Title: cpa5 (Carboxypeptidase A5) in Danio rerio

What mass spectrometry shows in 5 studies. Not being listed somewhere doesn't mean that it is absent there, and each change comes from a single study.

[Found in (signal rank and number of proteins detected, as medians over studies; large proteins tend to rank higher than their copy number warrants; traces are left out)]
* testis | rank 180 of 1100 (1 study)
* gastrointestinal tract | rank 400 of 1700 (1 study)
* liver | rank 980 of 3000 (2 studies, 150 to 1800)
* larval trunk | rank 3900 of 5700 (1 study)

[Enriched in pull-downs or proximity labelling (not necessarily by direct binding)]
* AHA-labeled (4 mM, 48 h) vs unlabeled control, in BONCAT (DBCO-agarose click) pull-downs from whole zebrafish larvae: 150x (n=3)
* AHA-labeled (12 h, day) vs unlabeled control, in BONCAT (DBCO-agarose click) pull-downs from whole zebrafish larvae: 15x (n=3)
* AHA-labeled (12 h, night) vs unlabeled control, in BONCAT (DBCO-agarose click) pull-downs from whole zebrafish larvae: 18x (n=3)